# F-box only protein 28 (FBXO28), Homo sapiens

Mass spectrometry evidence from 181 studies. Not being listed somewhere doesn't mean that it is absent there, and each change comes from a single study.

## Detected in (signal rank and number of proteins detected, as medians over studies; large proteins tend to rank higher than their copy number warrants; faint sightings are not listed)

LPS141 cells: rank 1200 of 6600 (1 study)
SK-MEL-147 cells: rank 2200 of 8000 (1 study)
Merkel cell carcinoma xenograft tumor (Homo sapiens with Mus musculus): rank 2800 of 11000 (1 study)
BLM cells: rank 2600 of 7700 (1 study)
TIG-3 cells: rank 2600 of 6700 (1 study)
MDA-MB-231 cells: rank 2800 of 7300 (4 studies, 2100 to 4500)
BT-474 cells: rank 2500 of 5600 (1 study)
NCI-H1975 cells: rank 3200 of 7900 (1 study)
NCI-H2030 cells: rank 3300 of 7900 (1 study)
CD4+ T cells: rank 3400 of 7700 (1 study)
trophectoderm-like cells: rank 3700 of 8600 (1 study)
OV231 cells: rank 3400 of 7200 (1 study)
jejunal enterocytes: rank 3200 of 6200 (1 study)
SK-MEL-2 cells: rank 3400 of 6600 (1 study)
HT-29 cells: rank 3600 of 7500 (3 studies, 1500 to 5800)
MCF7 cells: rank 3700 of 7900 (4 studies, 2100 to 4500)
KM12 cells: rank 3400 of 6700 (1 study)
T-REx-293 cells: rank 4100 of 8900 (1 study)
MDA-MB-468 cells: rank 4500 of 11000 (1 study)
A431 cells: rank 3900 of 8000 (2 studies, 3000 to 4800)
adrenal gland: rank 3500 of 6300 (1 study)
LNCaP AI cells: rank 3700 of 6700 (1 study)
RKO cells: rank 3900 of 7100 (2 studies)
HLE-B3 cells: rank 3100 of 4600 (1 study)
1321N1 cells: rank 4800 of 11000 (1 study)
Jurkat cells: rank 4100 of 7700 (3 studies, 2300 to 6100)
embryonic stem cells: rank 4400 of 9000 (1 study)
MEL202 R625G-DEG cells: rank 4200 of 7900 (1 study)
HMC3 cells: rank 4300 of 8100 (2 studies, 3700 to 4800)
22Rv1 cells: rank 3500 of 5400 (2 studies, 3100 to 4000)
HEK293T cells: rank 4100 of 7300 (8 studies, middle half 3900 to 4400)
OE33 cells: rank 3500 of 5500 (1 study)
N/TERT-1 keratinocytes: rank 4000 of 6900 (1 study)
cancer cell lines: rank 3900 of 6600 (1 study)
LNCaP cells: rank 4000 of 6700 (3 studies, 1400 to 4700)
MD55A3 cells: rank 4300 of 7700 (1 study)
cultured breast cell line: rank 4100 of 6900 (1 study)
germinal vesicle oocytes: rank 3800 of 6000 (1 study)
THP-1 cells: rank 4200 of 7100 (1 study)
Huh7 cells (Homo sapiens with Severe acute respiratory syndrome coronavirus 2): rank 4300 of 7600 (1 study)
293T cells: rank 4300 of 7600 (1 study)
LS180 cells: rank 5200 of 11000 (1 study)
1BR3-hTERT cells: rank 4300 of 7400 (1 study)
293T cells (Homo sapiens with Severe acute respiratory syndrome coronavirus 2): rank 4400 of 7600 (1 study)
mesenchymal stem cells: rank 4200 of 6800 (1 study)
HEK293 cells: rank 4400 of 7700 (12 studies, middle half 4100 to 4700)
PEO1 cells: rank 4000 of 6300 (1 study)
melanoma cells: rank 4400 of 7400 (1 study)
HCT116 cells: rank 4500 of 7800 (9 studies, middle half 4000 to 4600)
A375 cells: rank 4400 of 7400 (4 studies, 4000 to 5200)
T47D cells: rank 4100 of 6400 (2 studies, 4000 to 4200)
Huh7 cells: rank 4800 of 8700 (4 studies, 4300 to 6100)
lymphoma cell lines: rank 4900 of 9100 (1 study)
DLD-1 cells: rank 4700 of 8100 (2 studies, 3100 to 6300)
SH-SY5Y cells: rank 5000 of 9400 (3 studies, 2200 to 6200)
HAP1 cells: rank 4400 of 7200 (3 studies, 3700 to 5300)
HT-1080 cells: rank 4800 of 8500 (2 studies, 4500 to 5200)
MCF10A cells: rank 4200 of 6400 (2 studies, 3400 to 5000)
K029A cells: rank 4200 of 6300 (1 study)
T-ALL cells: rank 4600 of 7500 (1 study)
fibroblasts: rank 4600 of 7600 (1 study)
HepG2 cells: rank 4500 of 7200 (3 studies, 3300 to 5400)
HaCaT cells (Homo sapiens with Human alphaherpesvirus 1): rank 4300 of 6600 (1 study)
OV81.2 cells: rank 4600 of 7200 (1 study)
U937 cells: rank 4600 of 7300 (1 study)
KYSE-270 cells: rank 4900 of 8300 (1 study)
MIA PaCa-2 cells: rank 4500 of 7000 (3 studies, 2400 to 4500)
MM.1S cells: rank 4900 of 8300 (1 study)
cervical squamous cell carcinoma cells: rank 4300 of 6300 (1 study)
NB1 cells: rank 5000 of 8300 (2 studies, 4000 to 5900)
foreskin fibroblasts: rank 5100 of 9000 (1 study)
SNU-C5 cells (Homo sapiens with Escherichia coli): rank 5200 of 9100 (1 study)
OVCAR-3 cells: rank 5100 of 8700 (2 studies, 3200 to 7000)
SW620 cells: rank 4900 of 7900 (1 study)
PC-3 cells: rank 4800 of 7700 (2 studies, 3400 to 6200)
A549 cells (Homo sapiens with Influenza A virus): rank 5200 of 8800 (2 studies, 5100 to 5300)
PANC-1 cells: rank 4900 of 7800 (1 study)
SNU-C5 cells: rank 4900 of 8000 (1 study)
A549 cells: rank 5000 of 8000 (4 studies, 4600 to 6100)
OECM-1 cells: rank 4500 of 6700 (1 study)
Calu-3 cells: rank 4800 of 7400 (1 study)
neural stem cells: rank 5100 of 8400 (2 studies, 4400 to 5900)
HFFF-TERT fibroblasts (Homo sapiens with Human betaherpesvirus 5): rank 4700 of 7000 (2 studies, 4300 to 5100)
LM2 cells: rank 4700 of 7100 (1 study)
A2780 cells: rank 4900 of 7600 (2 studies, 4500 to 5300)
H441 cells: rank 5000 of 7700 (2 studies, 4700 to 5200)
THP-1 macrophages: rank 4800 of 7100 (1 study)
induced pluripotent stem cells: rank 5000 of 7800 (6 studies, 4400 to 6500)
hTERT RPE-1 cells: rank 4800 of 7100 (1 study)
Flp-In 293 cells: rank 5100 of 7700 (1 study)
BT-549 cells: rank 4800 of 7000 (1 study)
giant cell tumor of bone cells: rank 4900 of 7000 (1 study)
WM239A cells: rank 4900 of 7200 (1 study)
OCI-Ly1 cells: rank 5200 of 7900 (1 study)
embryoid bodies: rank 4900 of 7200 (1 study)
BT-20 cells: rank 5300 of 8100 (1 study)
ARPE-19 cells: rank 5400 of 8300 (1 study)
prostate cancer cells: rank 5900 of 9600 (1 study)
HaCaT cells: rank 5400 of 8100 (2 studies, 4200 to 6500)
U2OS cells: rank 5200 of 7600 (5 studies, 2800 to 6000)
cultured cancer cells: rank 5500 of 8300 (1 study)
SEM cells: rank 5500 of 8100 (1 study)
LS1034 cells: rank 5400 of 7900 (1 study)
SW480 cells: rank 5600 of 8500 (3 studies, 4600 to 6300)
NALM-6 cells: rank 5600 of 8100 (1 study)
SK-MEL-28 cells: rank 6500 of 11000 (1 study)
NCI-H660 cells: rank 6100 of 9500 (1 study)
iPSC-derived cardiomyocytes: rank 6700 of 11000 (1 study)
aortic endothelial cells: rank 5900 of 8600 (1 study)
kidney tubular epithelial cells: rank 6300 of 9200 (1 study)
D283 Med cells: rank 6500 of 9600 (1 study)

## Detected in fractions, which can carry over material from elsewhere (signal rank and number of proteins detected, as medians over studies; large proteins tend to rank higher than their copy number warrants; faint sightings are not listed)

Huh7 cells, nucleus: rank 1100 of 4200 (1 study)

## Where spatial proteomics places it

nucleus: U2OS cells, Flp-In 293 cells, iNeurons, CFBE41o- cells
nucleus, including speckles: HCC827 cells, MCF7 cells

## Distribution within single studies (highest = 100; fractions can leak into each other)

SK-MEL-147 cells 100, Jurkat cells 88, LPS141 cells 78, BLM cells 76, down to K562 cells 37
fractions of neural stem cells: nucleus 100, whole 34, cytosol 24

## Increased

human acute myeloid leukaemia cells; TGS1 knockdown vs control shRNA: quantified only in TGS1 knockdown (n=3)
human HEK293T cells; MLN4924 (2 µM, 6 h) vs DMSO: 1.6x (n=3)
human HEK293T cells; MLN4924 (2 µM, 24 h) vs DMSO: 3.6x (n=3)
human HEK293T cells; chronic heat stress 39 °C for 1 day vs 37 °C, wild type: 2.1x (n=3)
human HEK293T cells; chronic heat stress 39 °C for 4 days vs 37 °C, wild type: 1.5x (n=3)
human HEK293T cells; MG132 vs DMSO in complete medium: 2.7x (n=4)
human HEK293T cells; MLN4924 vs DMSO in complete medium: 6.6x (n=4)
human HEK293T cells; MG132 vs DMSO in cysteine-free medium: 2.9x (n=4)
human HEK293T cells; MLN4924 vs DMSO in cysteine-free medium: 2.9x (n=4)
human HFFF-TERT fibroblasts; vaccinia virus 18 h vs 18 h mock: 1.4x (n=3)
human HFFF-TERT fibroblasts; MG132 (from 2 h after infection) vs no MG132, in vaccinia virus infection at 12 h: 1.5x (n=3)
human jejunal enteroids derived from adult stem cells; apical-out suspension culture vs Matrigel culture, both in differentiation medium for 6 days: 35x (n=4)
human Jurkat T cells; activation for 6 h vs unstimulated: 1.6x (n=3)
human SK-N-BE2 neuroblastoma cells; VZV infection (22 h) vs uninfected: 1.7x (n=4)
human SK-N-BE2 neuroblastoma cells; VZV infection (30 h) vs uninfected: 2x (n=4)
chromatin fraction of human U2OS cells; H2O2 (60 min) vs untreated: 1.6x (n=4)

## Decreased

human 22Rv1 prostate cancer cells; PeS-9 (4 µM, 48 h) vs DMSO vehicle: 1.6x (n=3)
BRAF-inhibitor-resistant human A375R melanoma cells selected with PLX4032; CR-1-31-B (10 nM, 36 h) vs DMSO: 1.6x (n=4)
human A549-ACE2 cells; SARS-CoV-2 infection (24 h) vs uninfected: 1.6x (n=2)
human Calu-3 cells; SARS-CoV-2 infection (24 h) vs mock: 2.1x (n=3)
embryoid bodies differentiated from human H9 embryonic stem cells vs human H9 embryonic stem cells; embryoid body differentiation vs undifferentiated stem cells: 1.3x (n=3)
human HEK293 cells; BI03058451 (1 µM, 24 h) vs DMSO: 1.7x (n=3)
human HEK293 cells; cycloheximide (100 µg/ml, 24 h) vs DMSO: 1.8x (n=3)
human HEK293 cells; CC-885 (1 µM, 24 h) vs DMSO: 1.7x (n=3)
human HEK293 cells; COX6B1 knockout vs wild type: 2.5x (n=3)
human HEK293 cells; ATP5F1B knockout vs wild type: 1.6x (n=3)
human HEK293 cells; SDHA knockout vs control: 2x (n=3)
human HEK293T cells; NDUFAF4 knockout vs wild type: 1.5x (n=3)
human HEK293T cells; NDUFB3 knockout vs wild type: 1.9x (n=3)
human HT29 colorectal cancer cells; PHD2 and GSTP1 double knockout vs control: 1.6x (n=3)
proliferative early-passage human IMR90 lung fibroblasts; Inflachromene (5 days) vs untreated: 2.1x (n=3)
proliferative early-passage human IMR90 lung fibroblasts; DMAG-17 (3 days) vs untreated: 2.5x (n=3)
proliferative early-passage human IMR90 lung fibroblasts; serum starvation (0.01% FBS, 1 day) vs complete medium: 1.6x (n=3)
H9 human embryonic stem cells differentiating into induced neurons by NGN2 induction; day 4 vs day 0 of neuronal differentiation: 1.5x (n=2)
H9 human embryonic stem cells differentiating into induced neurons by NGN2 induction; day 6 vs day 0 of neuronal differentiation: 1.4x (n=2)
H9 human embryonic stem cells differentiating into induced neurons by NGN2 induction; day 8 vs day 0 of neuronal differentiation: 1.5x (n=2)
H9 human embryonic stem cells differentiating into induced neurons by NGN2 induction; day 10 vs day 0 of neuronal differentiation: 1.5x (n=2)
H9 human embryonic stem cells differentiating into induced neurons by NGN2 induction; day 12 vs day 0 of neuronal differentiation: 1.4x (n=2)
human iPSC-derived cells carrying doxycycline-inducible NGN2, cultured feeder-free; day 14 of neuronal induction vs undifferentiated iPSCs: quantified only in iPSC (n=3)
human iPSC-derived endothelial cells vs human induced pluripotent stem cells; iPSC-derived endothelial cells (day 21) vs undifferentiated iPSCs: 2.9x (n=3)
human induced pluripotent stem cells differentiated into keratinocytes in culture; day 17 of differentiation vs day 0: 2.1x (n=5)
human KOLF2.1J iPSCs differentiated into neurons in culture; day 7 of neuronal differentiation vs undifferentiated iPSCs: 1.6x (n=5)
human KOLF2.1J iPSCs differentiated into neurons in culture; day 14 of neuronal differentiation vs undifferentiated iPSCs: 2.4x (n=5)
human KOLF2.1J iPSCs differentiated into neurons in culture; day 21 of neuronal differentiation vs undifferentiated iPSCs: 2.6x (n=5)
human KOLF2.1J iPSCs differentiated into neurons in culture; day 28 of neuronal differentiation vs undifferentiated iPSCs: 4.6x (n=5)
NP-40-soluble proteins of human K562 cells; heat shock (0 h recovery) vs mock shock: 1.7x (n=3)
human LNCaP cells; compound T (48 h) vs DMSO: 3.1x (n=3)
human MDA-MB-231 breast cancer cells; CD44 siRNA knockdown vs control: 1.6x (n=3)
human MDA-MB-231 breast cancer cells; palbociclib (7 days) vs DMSO, in serum-containing medium: 1.9x (n=2)
human MDA-MB-231 breast cancer cells; palbociclib (7 days) vs DMSO, serum-free medium for the last 24 h: 1.9x (n=3)
human NCI-H660 cells; compound T (48 h) vs DMSO: 1.6x (n=3)
human PaTu-8902 pancreatic cancer cells; 5 uM brequinar (7 days) vs DMSO: 1.4x (n=3)
human PC3 cells; compound T (48 h) vs DMSO: 2.6x (n=3)
in vitro differentiated human SGBS adipocytes; 10 µM TBBPA vs DMSO (8 days): quantified only in DMSO 8 days (n=4)
human SH-SY5Y neuroblastoma cells; differentiation for 10 days vs undifferentiated, wild type: 1.7x (n=3)
human SK-N-BE2 neuroblastoma cells expressing Cas9; MPP8 knockout vs non-targeting control: 1.6x (n=3)
human SW1222 colorectal cancer cells; hypoxia vs normoxia, both at pH 6.4: 2x (n=3)
human SW1222 colorectal cancer cells; acidic pH 6.4 vs pH 7.4, both in hypoxia: 1.9x (n=3)
PMA-differentiated human THP-1 macrophages; heat-inactivated MVA (12 h) vs mock-infected (12 h): 1.3x (n=2)
human WPMY-1 prostate stromal cells; miR-141 overexpression vs scrambled control: 1.8x (n=3)

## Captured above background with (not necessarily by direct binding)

streptavidin-bead pull-downs from human HEK293T cell lysate; nucleosome pull-down vs empty beads: quantified only in nucleosome (n=3)
streptavidin-bead pull-downs from human HEK293T cell lysate; chromatosome (unmodified H1.2) pull-down vs empty beads: quantified only in chromatosome unmodified (n=3)
anti-EdU/streptavidin pull-downs of repaired chromatin from hTert-immortalised human skin fibroblasts; UVC-irradiated EdU-labelled vs UVC-irradiated unlabelled: quantified only in UV + EdU (n=3)

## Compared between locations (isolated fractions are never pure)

Homo sapiens CD4+ T cells; nucleus vs cytosol, resting cells: 4.4x higher (n=3)
Homo sapiens cultured cells; nucleus vs cytoplasm in mock-infected cells: quantified only in mock nucleus (n=4)
Homo sapiens; HT-29 cells vs iPSCs: 1.4x higher (n=3)
human neural stem cells; nucleus vs whole cell input: 2.9x higher (n=4)
human neural stem cells; nucleus vs cytosol: 4.1x higher (n=4)

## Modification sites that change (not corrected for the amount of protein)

S235 phosphorylation (Q9NVF7): human A549 cells; HBSS starvation (1 h) vs fed DMEM: 1.6x lower (n=6)
S235 phosphorylation (Q9NVF7): human PANC-1 pancreatic carcinoma cells; vvDD-IL2 vaccinia virus infection vs mock: 2.2x lower (n=4)
S235 phosphorylation (Q9NVF7): human pancreatic ductal adenocarcinoma cells; copanlisib plus subasumstat (24 h) vs vehicle control (24 h): 1.5x lower (n=3)
S344 phosphorylation (Q9NVF7): human NCI-H358 lung cancer cells; MRTX1257 (24 h) vs DMSO: 2.3x lower (n=4)
S344 phosphorylation (Q9NVF7): human PANC-1 pancreatic carcinoma cells; vvDD-IL2 vaccinia virus infection vs mock: 1.5x lower (n=4)
S344 phosphorylation (Q9NVF7): human pancreatic ductal adenocarcinoma cells; copanlisib (24 h) vs vehicle control (24 h): 2x lower (n=3)
S344 phosphorylation (Q9NVF7): human pancreatic ductal adenocarcinoma cells; copanlisib plus subasumstat (24 h) vs vehicle control (24 h): 1.8x lower (n=3)
S344 phosphorylation (Q9NVF7): human retinal pigment epithelial cells; okadaic acid vs untreated: 1.4x lower (n=3)
S344 phosphorylation (Q9NVF7): human RPE1 epithelial cells; DYRK1B-SFB overexpression (doxycycline, 36 h) vs DYRK1B control line: 1.8x lower (n=2)
S344 phosphorylation (Q9NVF7): human RPE-1 retinal pigment epithelial cells; DYRK1A(WT)-SFB overexpression vs parental: 2.9x lower (n=4)
S344 phosphorylation (Q9NVF7): human RPE-1 retinal pigment epithelial cells; kinase-dead DYRK1A(K188R)-SFB vs wild-type DYRK1A-SFB overexpression: 2.9x higher (n=4)
S344 phosphorylation (Q9NVF7): human pluripotent stem cells differentiating into cerebral organoids; 4 days vs 0 min of differentiation: 1.4x lower (n=4)
S344 phosphorylation (Q9NVF7): human pluripotent stem cells differentiating into cerebral organoids; 8 days vs 0 min of differentiation: 1.8x lower (n=4)
S344 phosphorylation (Q9NVF7): human SW-480 colorectal adenocarcinoma cells; LB-100 (4 µM, 12 h) vs untreated: 1.7x lower (n=4)
S357 phosphorylation (Q9NVF7): human BL-2 Burkitt lymphoma cells; 30 min anti-IgM stimulation vs unstimulated, both with DMSO solvent: 2x lower (n=2)